**Oryza sativa Os02g0831800 homoserine kinase**

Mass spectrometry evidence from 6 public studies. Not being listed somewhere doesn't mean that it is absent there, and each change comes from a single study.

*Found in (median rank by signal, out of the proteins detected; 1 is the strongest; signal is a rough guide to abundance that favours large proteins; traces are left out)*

  cultured cells [no. 530 of 1900 (1 study)]
  seedling [no. 1400 of 4200 (1 study)]
  leaf [no. 2000 of 7800 (3 studies, 870 to 5500)]
  seed [no. 1900 of 6000 (1 study)]
  shoot (Oryza sativa with Rhizoctonia solani) [no. 2500 of 4300 (1 study)]
  shoot [no. 2600 of 4300 (1 study)]

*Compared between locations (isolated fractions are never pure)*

  Oryza sativa | seed vs leaf | 2.4× lower (n=3)